Title: LysM domain-containing protein (LOC100804190), Glycine max

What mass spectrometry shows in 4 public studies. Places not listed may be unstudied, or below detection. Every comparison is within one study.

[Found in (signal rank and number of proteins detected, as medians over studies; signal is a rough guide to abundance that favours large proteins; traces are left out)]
leaf	no. 1100 of 7200 (1 study)
alternative protein food	no. 1400 of 4300 (1 study)
seed	no. 1600 of 3500 (1 study)
root	no. 2700 of 5500 (1 study)

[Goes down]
roots including hypocotyl of 4-day-old soybean seedlings, flooding-tolerant mutant line | flooding (2 days) vs non-flooded, in mutant line | 1.5x (n=3)